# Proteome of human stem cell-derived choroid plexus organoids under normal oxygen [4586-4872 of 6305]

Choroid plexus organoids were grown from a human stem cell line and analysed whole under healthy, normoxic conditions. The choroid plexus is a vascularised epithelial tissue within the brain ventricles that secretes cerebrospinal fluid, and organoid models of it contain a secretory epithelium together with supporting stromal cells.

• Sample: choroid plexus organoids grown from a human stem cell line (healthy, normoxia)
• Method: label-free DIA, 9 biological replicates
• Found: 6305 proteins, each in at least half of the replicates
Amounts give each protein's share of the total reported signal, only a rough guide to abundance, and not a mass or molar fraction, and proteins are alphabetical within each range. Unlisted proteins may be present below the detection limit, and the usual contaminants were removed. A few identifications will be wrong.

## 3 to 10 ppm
Gene name	Description
ABCB10	ATP-binding cassette sub-family B member 10, mitochondrial
ABCC1	Multidrug resistance-associated protein 1
ACE	Angiotensin-converting enzyme
ACTR5	Actin-related protein 5
ADA2	Adenosine deaminase 2
ADARB1	Double-stranded RNA-specific editase 1
ADGRA2	Adhesion G protein-coupled receptor A2
ADHFE1	Hydroxyacid-oxoacid transhydrogenase, mitochondrial
AKT1	RAC-alpha serine/threonine-protein kinase
ALDH1A3	Retinaldehyde dehydrogenase 3
ANXA10	Annexin A10
ARHGAP5	Rho GTPase-activating protein 5
ARL6IP1	ADP-ribosylation factor-like protein 6-interacting protein 1
ATL2	Atlastin-2
ATP5MJ	ATP synthase F(0) complex subunit j, mitochondrial
ATP6V1F	V-type proton ATPase subunit F
ATP9A	Probable phospholipid-transporting ATPase IIA
ATXN1L	Ataxin-1-like
BAIAP2	BAR/IMD domain-containing adapter protein 2
BAZ1B	Tyrosine-protein kinase BAZ1B
BCL11A	BCL11 transcription factor A
BCL7C	B-cell CLL/lymphoma 7 protein family member C
BDH1	D-beta-hydroxybutyrate dehydrogenase, mitochondrial
BMP2K	BMP-2-inducible protein kinase
BRD2	Bromodomain-containing protein 2
C1QA	Complement C1q subcomponent subunit A
C1QTNF6	Complement C1q tumor necrosis factor-related protein 6
CACTIN	Splicing factor Cactin
CBS	Cystathionine beta-synthase
CCDC93	Coiled-coil domain-containing protein 93
CDC123	Translation initiation factor eIF2 assembly protein
CDH3	Cadherin-3
CDIPT	CDP-diacylglycerol--inositol 3-phosphatidyltransferase
CDK2	Cyclin-dependent kinase 2
CDK9	Cyclin-dependent kinase 9
CDKN2AIP	CDKN2A-interacting protein
CDON	Cell adhesion molecule-related/down-regulated by oncogenes
CEACAM7	Cell adhesion molecule CEACAM7
CELSR2	Cadherin EGF LAG seven-pass G-type receptor 2
CEP43	Centrosomal protein 43
CHGB	Secretogranin-1
CHI3L1	Chitinase-3-like protein 1
CHML	Rab proteins geranylgeranyltransferase component A 2
CHMP7	Charged multivesicular body protein 7
CHPF2	Chondroitin sulfate glucuronyltransferase
CIT	Citron Rho-interacting kinase
CLASP2	CLIP-associating protein 2
CNOT4	CCR4-NOT transcription complex subunit 4
CNOT6L	CCR4-NOT transcription complex subunit 6-like
CNTN4	Contactin-4
COG6	Conserved oligomeric Golgi complex subunit 6
COIL	Coilin
COMMD8	COMM domain-containing protein 8
COQ5	2-methoxy-6-polyprenyl-1,4-benzoquinol methylase, mitochondrial
CORO2B	Coronin-2B
CPT1A	Carnitine O-palmitoyltransferase 1, liver isoform
CRACD	Capping protein-inhibiting regulator of actin dynamics
CRLF3	Cytokine receptor-like factor 3
CTSO	Cathepsin O
CUX2/CUX1	Homeobox protein cut-like 2
DCBLD2	Discoidin, CUB and LCCL domain-containing protein 2
DEF6	Differentially expressed in FDCP 6 homolog
DICER1	Endoribonuclease Dicer
DLG3	Disks large homolog 3
DSTYK	Dual serine/threonine and tyrosine protein kinase
DUS1L	tRNA-dihydrouridine(16/17) synthase [NAD(P)(+)]-like
EFNB3	Ephrin-B3
EGLN1	Egl nine homolog 1
EI24	Etoposide-induced protein 2.4 homolog
ELP6	Elongator complex protein 6
EPB41L5	Band 4.1-like protein 5
EPHA4	Ephrin type-A receptor 4
EPN2	Epsin-2
ERLEC1	Endoplasmic reticulum lectin 1
EXOC4	Exocyst complex component 4
EZH2	Histone-lysine N-methyltransferase EZH2
FAF1	FAS-associated factor 1
FAT2	Protocadherin Fat 2
FBXL18	F-box/LRR-repeat protein 18
FBXO30	F-box only protein 30
FBXO41	F-box only protein 41
FCGR3A	Low affinity immunoglobulin gamma Fc region receptor III-A
FCHO2	F-BAR domain only protein 2
FHL2	Four and a half LIM domains protein 2
FIBP	Acidic fibroblast growth factor intracellular-binding protein
FLYWCH2	FLYWCH family member 2
FNDC3A	Fibronectin type-III domain-containing protein 3A
FOCAD	Focadhesin
FOXO3	Forkhead box protein O3
GASK1B	Golgi-associated kinase 1B
GFRA2	GDNF family receptor alpha-2
GGA3	ADP-ribosylation factor-binding protein GGA3
GID8	Glucose-induced degradation protein 8 homolog
GNAO1	Guanine nucleotide-binding protein G(o) subunit alpha
GNB1L	Guanine nucleotide-binding protein subunit beta-like protein 1
GNPTG	N-acetylglucosamine-1-phosphotransferase subunit gamma
GOLGA5	Golgin subfamily A member 5
GPATCH11	G patch domain-containing protein 11
GPC3	Glypican-3
GPRC5B	G-protein coupled receptor family C group 5 member B
GPRIN1	G protein-regulated inducer of neurite outgrowth 1
GULP1	PTB domain-containing engulfment adapter protein 1
HABP2	Factor VII-activating protease
HBS1L	HBS1-like protein
HEATR1	HEAT repeat-containing protein 1
HECTD3	E3 ubiquitin-protein ligase HECTD3
HMOX2	Heme oxygenase 2
HPF1	Histone PARylation factor 1
IFI35	Interferon-induced 35 kDa protein
IGSF8	Immunoglobulin superfamily member 8
INTS11	Integrator complex subunit 11
INTS7	Integrator complex subunit 7
IP6K1	Inositol hexakisphosphate kinase 1
ITGB6	Integrin beta-6
KCNMA1	Calcium-activated potassium channel subunit alpha-1
KIAA1143	Uncharacterized protein KIAA1143
KIF13A	Kinesin-like protein KIF13A
KIF1C	Kinesin-like protein KIF1C
KIF2C	Kinesin-like protein KIF2C
KIFBP	KIF-binding protein
KLHDC8B	Kelch domain-containing protein 8B
KNTC1	Kinetochore-associated protein 1
LATS1	Serine/threonine-protein kinase LATS1
LGALSL	Galectin-related protein
LIG1	DNA ligase 1
LIPT2	Octanoyl-[acyl-carrier-protein]:protein N-octanoyltransferase LIPT2, mitochondrial
LIX1L	LIX1-like protein
LOXL1	Lysyl oxidase homolog 1
LRRC20	Leucine-rich repeat-containing protein 20
LRRC41	Leucine-rich repeat-containing protein 41
LSM14B	Protein LSM14 homolog B
LSM5	U6 snRNA-associated Sm-like protein LSm5
LZTS2	Leucine zipper putative tumor suppressor 2
MAP3K7	Mitogen-activated protein kinase kinase kinase 7
MAP4K5	Mitogen-activated protein kinase kinase kinase kinase 5
MBD1	Methyl-CpG-binding domain protein 1
MBD2	Methyl-CpG-binding domain protein 2
MED15	Mediator of RNA polymerase II transcription subunit 15
MED16	Mediator of RNA polymerase II transcription subunit 16
MED23	Mediator of RNA polymerase II transcription subunit 23
MET	Hepatocyte growth factor receptor
METTL1	tRNA (guanine-N(7)-)-methyltransferase
METTL5	rRNA N(6)-adenosine-methyltransferase METTL5
MIPEP	Mitochondrial intermediate peptidase
MMS19	MMS19 nucleotide excision repair protein homolog
MPP1	55 kDa erythrocyte membrane protein
MPPED2	Metallophosphoesterase MPPED2
MRPL14	Large ribosomal subunit protein uL14m
MRPL57	Large ribosomal subunit protein mL63
MTMR3	Phosphatidylinositol-3,5-bisphosphate 3-phosphatase MTMR3
MTOR	Serine/threonine-protein kinase mTOR
MYCBP	c-Myc-binding protein
MYO5B	Unconventional myosin-Vb
NCS1	Neuronal calcium sensor 1
NDE1	Nuclear distribution protein nudE homolog 1
NDUFA7	NADH dehydrogenase [ubiquinone] 1 alpha subcomplex subunit 7
NDUFAF2	NADH dehydrogenase [ubiquinone] 1 alpha subcomplex assembly factor 2
NEFH	Neurofilament heavy polypeptide
NF1	Neurofibromin
NFKBIE	NF-kappa-B inhibitor epsilon
NFX1	Transcriptional repressor NF-X1
NHSL1	NHS-like protein 1
NOL10	Nucleolar protein 10
NSL1	Kinetochore-associated protein NSL1 homolog
NSMCE3	Non-structural maintenance of chromosomes element 3 homolog
NYNRIN	Protein NYNRIN
OLFML2A	Olfactomedin-like protein 2A
OS9	Protein OS-9
P0DOX5	Immunoglobulin gamma-1 heavy chain
PALM3	Paralemmin-3
PAPPA	Pappalysin-1
PARD3B	Partitioning defective 3 homolog B
PCF11	Pre-mRNA cleavage complex 2 protein Pcf11
PCID2	PCI domain-containing protein 2
PCM1	Pericentriolar material 1 protein
PDGFRA	Platelet-derived growth factor receptor alpha
PDK1	[Pyruvate dehydrogenase (acetyl-transferring)] kinase isozyme 1, mitochondrial
PDS5B	Sister chromatid cohesion protein PDS5 homolog B
PDZD11	PDZ domain-containing protein 11
PHACTR2	Phosphatase and actin regulator 2
PHKB	Phosphorylase b kinase regulatory subunit beta
PHKG2	Phosphorylase b kinase gamma catalytic chain, liver/testis isoform
PHLDB2	Pleckstrin homology-like domain family B member 2
PLEKHM2	Pleckstrin homology domain-containing family M member 2
POLD3	DNA polymerase delta subunit 3
POLR3A	DNA-directed RNA polymerase III subunit RPC1
PPM1L	Protein phosphatase 1L
PPP6R2	Serine/threonine-protein phosphatase 6 regulatory subunit 2
PPT2	Lysosomal thioesterase PPT2
PRKCD	Protein kinase C delta type
QPCT	Glutaminyl-peptide cyclotransferase
RABGEF1	Rab5 GDP/GTP exchange factor
RAD9A	Cell cycle checkpoint control protein RAD9A
RBM15	RNA-binding protein 15
RBM15B	Putative RNA-binding protein 15B
RBMXL1	RNA binding motif protein, X-linked-like-1
RCAN1	Calcipressin-1
RCCD1	RCC1 domain-containing protein 1
RELCH	RAB11-binding protein RELCH
RERE	Arginine-glutamic acid dipeptide repeats protein
RFC1	Replication factor C subunit 1
RHOT1	Mitochondrial Rho GTPase 1
RIOX1	Ribosomal oxygenase 1
RNASE1	Ribonuclease pancreatic
RNF113A	E3 ubiquitin-protein ligase RNF113A
RRAGA	Ras-related GTP-binding protein A
RSRC1	Serine/Arginine-related protein 53
RTF2	Replication termination factor 2
RTL8C/RTL8A	Retrotransposon Gag-like protein 8C
SAT2	Thialysine N-epsilon-acetyltransferase
SCAF8	SR-related and CTD-associated factor 8
SCFD2	Sec1 family domain-containing protein 2
SDR39U1	Epimerase family protein SDR39U1
SEL1L	Protein sel-1 homolog 1
SEPTIN3	Neuronal-specific septin-3
SERINC1	Serine incorporator 1
SERINC5	Serine incorporator 5
SERPINB7	Serpin B7
SFRP1	Secreted frizzled-related protein 1
SH3BP5L	SH3 domain-binding protein 5-like
SHARPIN	Sharpin
SLC12A4	Solute carrier family 12 member 4
SLC1A4	Neutral amino acid transporter A
SLC2A13	Proton myo-inositol cotransporter
SLC39A14	Metal cation symporter ZIP14
SLC44A4	Choline transporter-like protein 4
SLC7A6OS	Probable RNA polymerase II nuclear localization protein SLC7A6OS
SLPI	Antileukoproteinase
SMAD2	Mothers against decapentaplegic homolog 2
SMC4	Structural maintenance of chromosomes protein 4
SMPDL3B	Acid sphingomyelinase-like phosphodiesterase 3b
SMTNL2	Smoothelin-like protein 2
SNRNP27	U4/U6.U5 small nuclear ribonucleoprotein 27 kDa protein
SP1	Transcription factor Sp1
SPAST	Spastin
SPG21	Maspardin
SPOCK1	Testican-1
SPP1	Osteopontin
SRGAP2	SLIT-ROBO Rho GTPase-activating protein 2
SSH1	Protein phosphatase Slingshot homolog 1
STAT5B	Signal transducer and activator of transcription 5B
STC2	Stanniocalcin-2
SUPV3L1	ATP-dependent RNA helicase SUPV3L1, mitochondrial
SV2A	Synaptic vesicle glycoprotein 2A
SYNGR2	Synaptogyrin-2
SYTL5	Synaptotagmin-like protein 5
SZRD1	SUZ RNA-binding domain-containing
TANK	TRAF family member-associated NF-kappa-B activator
TAX1BP1	Tax1-binding protein 1
TCAF2	TRPM8 channel-associated factor 2
TCF25	Ribosome quality control complex subunit TCF25
TDP2	Tyrosyl-DNA phosphodiesterase 2
TEAD1/TEAD3	Transcriptional enhancer factor TEF-1
TK1	Thymidine kinase, cytosolic
TLE5	TLE family member 5
TMEM167A	Protein kish-A
TMTC3	Protein O-mannosyl-transferase TMTC3
TNS3	Tensin-3
TOMM40	Mitochondrial import receptor subunit TOM40 homolog
TOR1B	Torsin-1B
TRAF3	TNF receptor-associated factor 3
TRAPPC2L	Trafficking protein particle complex subunit 2-like protein
TRIM24	Transcription intermediary factor 1-alpha
TRIM47	E3 ubiquitin-protein ligase TRIM47
TRIM5	Tripartite motif-containing protein 5
TRPM4	Transient receptor potential cation channel subfamily M member 4
TSC22D3	TSC22 domain family protein 3
TTC9	Tetratricopeptide repeat protein 9A
TWSG1	Twisted gastrulation protein homolog 1
TXNRD3	Thioredoxin reductase 3
UBR2	E3 ubiquitin-protein ligase UBR2
UEVLD	Ubiquitin-conjugating enzyme E2 variant 3
USP13	Ubiquitin carboxyl-terminal hydrolase 13
USP4	Ubiquitin carboxyl-terminal hydrolase 4
UVRAG	UV radiation resistance-associated gene protein
VSIG4	V-set and immunoglobulin domain-containing protein 4
VSNL1	Visinin-like protein 1
WDR75	WD repeat-containing protein 75
WIPF1	WAS/WASL-interacting protein family member 1
YIF1A	Protein YIF1A
ZEB1	Zinc finger E-box-binding homeobox 1
ZFAND6	AN1-type zinc finger protein 6
ZFC3H1	Zinc finger C3H1 domain-containing protein
ZFY/ZFX	Zinc finger Y-chromosomal protein
ZHX2	Zinc fingers and homeoboxes protein 2
ZNF143	Zinc finger protein 143
ZNF622	Cytoplasmic 60S subunit biogenesis factor ZNF622